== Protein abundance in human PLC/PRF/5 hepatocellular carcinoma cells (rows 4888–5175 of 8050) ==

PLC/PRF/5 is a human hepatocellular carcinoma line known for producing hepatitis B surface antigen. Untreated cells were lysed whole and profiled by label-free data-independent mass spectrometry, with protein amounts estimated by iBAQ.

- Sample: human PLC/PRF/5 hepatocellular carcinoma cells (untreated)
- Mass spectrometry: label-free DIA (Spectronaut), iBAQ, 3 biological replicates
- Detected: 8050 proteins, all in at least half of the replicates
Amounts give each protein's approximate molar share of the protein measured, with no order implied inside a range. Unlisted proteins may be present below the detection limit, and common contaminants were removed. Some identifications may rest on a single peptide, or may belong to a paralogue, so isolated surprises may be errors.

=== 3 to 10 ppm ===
ABCB8; ABCD1; ABHD6; ABR; AGO2; AGPAT2; AKAP10; AKAP9; ALAS1; ALDH1A3; ALDH3B1.
ANKS4B; AP1G2; AP3B2; APOBEC3F; ARHGAP18; ARHGEF40; ARID1B; ARL6IP6; ARRDC1; ATG7; B3GALT6.
B4GALT7; BBS1; BCL9L; BDH2; BICC1; BTN2A1; C11orf52; C19orf47; C1GALT1C1; CALB1; CALCOCO1.
CAMSAP2; CAPG; CASP10; CASP4; CBX4; CCNH; CCNYL1; CD276; CD40; CDC42SE1; CDC6.
CEBPA; CENPH; CEP131; CHAF1A; CHPT1; CHTF8; CHURC1; CIP2A; CISD3; CIT; CKAP2.
CLK3; CNOT11; CNOT4; COBLL1; COQ3; CORO1A; CWC25; CXCL16; CXXC1; CYTH2; DAPK1.
DDX31; DERPC; DGKA; DHX35; DIAPH2; DLGAP4; DNAJA4; DNAJB14; DPH2; DUSP11; DUSP22.
EDEM2; ELP4; ENPP4; ESRP2; EYA3; FAM185A; FBXO3; FCHSD2; FER; FGFR4; FTH1.
FUT8; FXN; FYCO1; GAP43; GBA2; GGA1; GINS3; GPATCH1; GPATCH11; GPR180; GRAMD1A.
GTF2A1; GXYLT1; HEATR5B; HMMR; HRAS; HSPA12A; HSPA1L; HSPB8; IFIT5; IGFBP3; IMPA2.
IMUP; INSL6; INTS1; INTS10; INTS5; IP6K1; ITPR2; IVNS1ABP; JADE3; KCTD21; KCTD9.
KIAA1191; KIF3A; KNSTRN; KNTC1; KPNA5; L1RE1; LENG1; LLGL1; LRP1; MAN2A1; MAP2K7.
MAP3K7; MAP4K5; MAP7D3; MARK3; MBLAC2; MCFD2; MDC1; MED1; MED24; MEF2D; MET.
METTL26; METTL2B; MIB1; MICAL1; MICU1; MICU2; MIOS; MLH1; MLLT1; MLYCD; MMADHC.
MORC2; MPV17L2; MSI1; MYO5A; NAB2; NCK2; NCKAP1L; NCKIPSD; NCOA7; NFRKB; NGRN.
NOA1; NOM1; NUF2; ONECUT1; OSBPL11; P4HTM; PCBD2; PCF11; PCIF1; PDPK1; PEDS1.
PEX5; PHKG2; PIGO; PIP5K1A; PLXNA1; POLG; POLR2J; POLR3B; POMP; PPP1R3D; PREPL.
PRPF39; PTDSS1; PTGR3; PUS7L; PYGO2; RAB27B; RAB6B; RABEP2; RAD51; RALBP1; RASSF7.
RB1; RBM15B; RBMX2; RCCD1; RCOR3; RIC8B; RIN1; RIOX1; RNF213; RNF25; RPTOR.
SAP30; SCAF1; SCFD2; SDE2; SDHAF2; SFXN4; SIDT2; SIRT2; SIRT6; SLC12A7; SLC1A4.
SLC25A19; SLC25A32; SLC2A2; SLC38A1; SNUPN; SPAG5; STX10; TASOR; TBC1D4; TCEAL1; TCP11L1.
TELO2; TENT4B; TERF2; THEM4; TJP3; TLK1; TMBIM1; TOE1; TPCN1; TPGS1; TRAPPC12.
TRAPPC13; TRAPPC6A; TRIM24; TRIM27; TRIM41; TRIM5; TRMT5; TSC22D1; TSEN2; TSEN54; TSPAN3.
TSPAN4; TTI2; TTL; TXNDC15; UBE2D3; UBQLN4; UBR2; UHRF1; ULK3; UNC13B; USH1C.
USP19; USP25; USP28; USP36; UVRAG; VAMP5; VAT1L; VHL; VIPAS39; VPS13A; VTI1A.
WAC; WAPL; WASF1; XPA; XPO4; XYLB; YPEL5; ZCCHC10; ZCCHC9; ZDHHC3; ZMYND8.
ZNHIT6; ZWILCH.